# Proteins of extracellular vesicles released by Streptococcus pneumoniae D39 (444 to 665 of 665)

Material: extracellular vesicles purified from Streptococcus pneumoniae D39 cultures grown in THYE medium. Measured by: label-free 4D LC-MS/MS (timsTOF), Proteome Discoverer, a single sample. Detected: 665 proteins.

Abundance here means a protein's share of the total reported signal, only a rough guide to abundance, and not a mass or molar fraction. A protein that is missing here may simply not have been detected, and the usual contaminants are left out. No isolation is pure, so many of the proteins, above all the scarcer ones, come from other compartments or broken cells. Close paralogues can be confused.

gene	name	abundance (ppm)
thiI	Probable tRNA sulfurtransferase	75
lysS	Lysine--tRNA ligase	74
hisS	Histidine--tRNA ligase	73
purB	Adenylosuccinate lyase	73
mutS2	Endonuclease MutS2	71
rpoY	DNA-directed RNA polymerase subunit epsilon	71
SPD_1119	3-isopropylmalate dehydrogenase	71
potD	Spermidine/putrescine ABC transporter, spermidine/putrescine-binding protein	70
SPD_1176	ABC transporter, ATP-binding protein	69
nox	NADH oxidase	69
SPD_2058	ABC transporter, permease protein, putative	68
deoB	Phosphopentomutase	67
trpS	Tryptophan--tRNA ligase	65
hsdS	Type I restriction-modification system, S subunit	65
rexB	ATP-dependent helicase/deoxyribonuclease subunit B	65
sufC	FeS assembly ATPase SufC	64
SPD_0394	Asp23/Gls24 family envelope stress response protein	64
SPD_1191	ABC transporter, ATP-binding/permease protein	64
lgt	Phosphatidylglycerol--prolipoprotein diacylglyceryl transferase	64
guaB	Inosine-5'-monophosphate dehydrogenase	63
pgi	Glucose-6-phosphate isomerase	62
SPD_0880	Glycerophosphoryl diester phosphodiesterase family protein	61
pepN	Aminopeptidase	61
rluB	Pseudouridine synthase	60
SPD_1231	Phosphate transport system permease protein	59
fld	Flavodoxin	58
tyrS	Tyrosine--tRNA ligase	58
grpE	Protein GrpE	56
SPD_1128	Polysaccharide biosynthesis protein, putative	56
SPD_0956	ABC transporter, ATP-binding protein	56
SPD_1619	Capsular polysaccharide biosynthesis protein, putative	56
SPD_0530	Amino acid ABC transporter, amino acid-binding protein	55
SPD_0435	Membrane protein, putative	55
SPD_1396	Nucleotide-binding protein SPD_1396	55
SPD_0107	Membrnae protein, putative	55
SPD_1075	Transporter, FNT family protein, putative	55
SPD_0996	DegV family protein	55
pepA	Glutamyl aminopeptidase PepA	55
rluD	Pseudouridine synthase	55
SPD_1431	Glycosyl transferase, group 2 family protein	54
trhO	tRNA uridine(34) hydroxylase	54
pcrA	ATP-dependent DNA helicase	53
SPD_1560	HAD superfamily protein (Subfamily IIIA) phosphatase	53
pnpS	Histidine kinase	53
pheS	Phenylalanine--tRNA ligase alpha subunit	53
lctO	L-lactate oxidase	52
rsmH	Ribosomal RNA small subunit methyltransferase H	52
SPD_0804	ABC transporter, ATP-binding protein	52
SPD_1672	Membrane protein, putative	51
SPD_1608	ABC transporter ATP-binding protein	51
SPD_0369	Serine--tRNA ligase	51
parE	DNA topoisomerase 4 subunit B	50
SPD_0351	Sensor histidine kinase	50
SPD_1286	TrmH family RNA methyltransferase group 3	50
malQ	4-alpha-glucanotransferase	50
SPD_0784	Type I site-specific deoxyribonuclease	49
mutL	DNA mismatch repair protein MutL	49
SPD_0517	HTH_30 domain-containing protein	48
SPD_0887	Amino acid permease family protein	47
SPD_1564	ArAE_1_C domain-containing protein	47
SPD_1365	MTS domain-containing protein	46
ileS	Isoleucine--tRNA ligase	46
rpmD	Large ribosomal subunit protein uL30	45
frr	Ribosome-recycling factor	45
tpiA	Triosephosphate isomerase	44
pyrDa	Dihydroorotate dehydrogenase	44
SPD_0185	Cardiolipin synthetase	44
SPD_1374	DUF5590 domain-containing protein	44
SPD_1217	UDP-N-acetylenolpyruvoylglucosamine reductase	44
ecfT	Energy-coupling factor transporter transmembrane protein EcfT	43
hup	DNA-binding protein HU	43
SPD_0082	Histidine kinase	43
gki	Glucokinase	43
SPD_0952	Cell division protein FtsW, putative	42
nagB	Glucosamine-6-phosphate deaminase	42
SPD_1511	Phospho-2-dehydro-3-deoxyheptonate aldolase	42
SPD_1785	Immunity protein, putative	41
SPD_1940	Membrane protein, putative	41
lacR2	Lactose phosphotransferase system repressor	41
SPD_0377	Aspartokinase	40
glmM	Phosphoglucosamine mutase	40
uraA	Uracil-xanthine permease	40
tarI	Ribitol-5-phosphate cytidylyltransferase	40
SPD_1580	ATPase, AAA family protein	40
SPD_1033	Uncharacterized protein	39
uvrC	UvrABC system protein C	39
uppP	Undecaprenyl-diphosphatase	39
ccpA	Catabolite control protein A	39
SPD_1177	Drug efflux ABC transporter, ATP-binding/permease protein	38
SPD_1168	Oligopeptide ABC transporter, pemease protein	38
SPD_1559	GTP-binding protein	38
phpA	Pneumococcal histidine triad protein A	37
SPD_1384	Cation efflux family protein	37
gatD	Lipid II isoglutaminyl synthase (glutamine-hydrolyzing) subunit GatD	36
murD	UDP-N-acetylmuramoylalanine--D-glutamate ligase	36
hprK	HPr kinase/phosphorylase	36
valS	Valine--tRNA ligase	35
iga	Immunoglobulin A1 protease	35
lysA	Diaminopimelate decarboxylase	35
SPD_1192	ABC transporter, ATP-binding/permease protein	34
SPD_0978	Cysteine desulfurase	34
cps2J	Cps2J	34
SPD_1496	PTS system, IIBC components	34
adk	Adenylate kinase	33
SPD_0465	ABC transporter, permease protein, putative	33
livH	Branched-chain amino acid ABC transporter, permease protein	33
SPD_0805	Transporter, permease protein, putative	33
rqcH	Rqc2 homolog RqcH	32
SPD_1064	Hemolysin A, putative	32
ftsL	Cell division protein FtsL	32
SPD_1312	ATP-dependent RNA helicase, DEAD/DEAH box family protein	31
SPD_1761	CBS domain membrane protein	31
SPD_1784	ABC transporter, ATP-binding protein	31
pflB	Formate acetyltransferase	31
SPD_0647	Transcriptional regulator, TetR family protein	31
galK	Galactokinase	30
hflX	GTPase HflX	30
SPD_0514	Acetyltransferase, GNAT family protein	30
ply	Pneumolysin	29
topA	DNA topoisomerase 1	29
SPD_1527	Membrane protein, putative	29
SPD_1829	Transcriptional regulator, GntR family protein	29
SPD_1465	Efflux ABC transporter, permease protein	29
SPD_1865	Alcohol dehydrogenase, zinc-containing	28
SPD_1367	Cof family protein/peptidyl-prolyl cis-trans isomerase, cyclophilin type	28
mraY	Phospho-N-acetylmuramoyl-pentapeptide-transferase	28
SPD_0161	Membrane protein, putative	27
vncS	Histidine kinase	27
rnc	Ribonuclease 3	27
SPD_0687	ABC transporter ATP-binding protein	26
SPD_1021	Voltage-gated chloride channel family protein	26
SPD_1978	Membrane protein, putative	26
clpE	ATP-dependent Clp protease ATP-binding subunit ClpE	26
guaC	GMP reductase	26
mvk	Mevalonate kinase	26
cad	Lysine decarboxylase	25
engB	Probable GTP-binding protein EngB	25
ribB	Riboflavin biosynthesis protein RibBA	24
scrK	Fructokinase	24
rplI	Large ribosomal subunit protein bL9	24
SPD_1822	Ribosomal large subunit pseudouridine synthase, RluD subfamily protein	24
SPD_0095	DUF1700 domain-containing protein	24
vex1	ABC transporter, transmembrane protein Vexp1	24
bta	Bacterocin transport accessory protein	23
aroE	Shikimate dehydrogenase (NADP(+))	23
SPD_0968	Acetyltransferase, GNAT family protein	23
uppS	Isoprenyl transferase	23
SPD_0726	Purine nucleoside phosphorylase	23
deoC	Deoxyribose-phosphate aldolase	23
SPD_1659	Phosphoesterase	23
efp	Elongation factor P	23
polC	DNA polymerase III PolC-type	23
SPD_1718	HTH LytTR-type domain-containing protein	22
pyrB	Aspartate carbamoyltransferase catalytic subunit	22
comD	Putative sensor histidine kinase ComD	22
SPD_2018	Isoprenylcysteine carboxyl methyltransferase (ICMT) family protein	22
blpH	Histidine kinase BlpH, putative	21
SPD_0782	Site-specific DNA-methyltransferase (adenine-specific)	21
SPD_1280	Cof family protein	21
SPD_1360	CsbD domain-containing protein	21
SPD_1024	Lipoate--protein ligase	21
folC	Folylpolyglutamate synthase	20
aroD	3-dehydroquinate dehydratase	20
SPD_0575	Sensor histidine kinase, putative	19
rr06	Response regulator RR06	19
proC	Pyrroline-5-carboxylate reductase	19
SPD_0379	Transcriptional regulator, MarR family protein	18
SPD_0555	Membrane protein, putative	18
SPD_1836	MORN repeat protein	18
plsY	Glycerol-3-phosphate acyltransferase	18
SPD_1725	Probable transcriptional regulatory protein SPD_1725	17
comE	Response regulator	17
nagA	N-acetylglucosamine-6-phosphate deacetylase	17
cps2O	dTDP-4-dehydrorhamnose reductase	17
spuA	Pullulanase A	17
SPD_0266	Cof family protein	17
SPD_0651	UPF0298 protein SPD_0651	17
ilvE	Branched-chain-amino-acid aminotransferase	17
SPD_1878	Gamma-glutamylcysteine synthetase	17
SPD_0335	Cell wall surface anchor family protein	16
ribF	Riboflavin biosynthesis protein	16
SPD_1080	Site-specific DNA-methyltransferase (adenine-specific)	16
recD2	ATP-dependent RecD-like DNA helicase	16
SPD_1260	Methyltransferase	16
SPD_0645	Flavoprotein	16
SPD_1079	Type II restriction endonuclease, putative	15
deoD	Purine nucleoside phosphorylase DeoD-type	15
SPD_0270	Folylpolyglutamate synthase	15
walJ	Exodeoxyribonuclease WalJ	14
SPD_0040	Membrane protein, putative	14
cbf1	Cmp-binding-factor 1	14
SPD_0507	Endo/exonuclease/phosphatase domain-containing protein	14
ychF	Ribosome-binding ATPase YchF	14
gltX	Glutamate--tRNA ligase	13
ilvD	Dihydroxy-acid dehydratase	13
SPD_0974	Class I glutamine amidotransferase, putative	13
SPD_0222	Phosphoglycerate mutase family protein	13
SPD_0614	ABC transporter, ATP-binding protein	13
zwf	Glucose-6-phosphate 1-dehydrogenase	13
treR	Trehalose operon repressor	12
pflA	Pyruvate formate-lyase-activating enzyme	12
cppA	C3-degrading proteinase	12
nusA	Transcription termination/antitermination protein NusA	11
malC	Maltose/maltodextrin transport system permease protein	11
prfA	Peptide chain release factor 1	10
SPD_1415	Oxidoreductase, pyridine nucleotide-disulfide, class I	9.8
radA	DNA repair protein RadA	9.5
gatB	Aspartyl/glutamyl-tRNA(Asn/Gln) amidotransferase subunit B	9.5
lacD	Tagatose 1,6-diphosphate aldolase	9.2
SPD_0373	CMD domain-containing protein	9
SPD_0249	Bac_luciferase domain-containing protein	8.8
SPD_2057	ABC transporter, ATP-binding protein	8.8
cysK	Cysteine synthase	8.7
leuS	Leucine--tRNA ligase	8.1
glmU	Bifunctional protein GlmU	8.1
SPD_1922	N-acetyldiaminopimelate deacetylase	7.7
pdxS	Pyridoxal 5'-phosphate synthase subunit PdxS	7.6
aspS	Aspartate--tRNA ligase	7.6
SPD_1433	FAD dependent oxidoreductase	6.7
SPD_0870	Phosphoglycerate mutase family protein	5.7
SPD_1745	Transcriptional regulator PlcR, putative	5.6
trx	Thioredoxin	5.5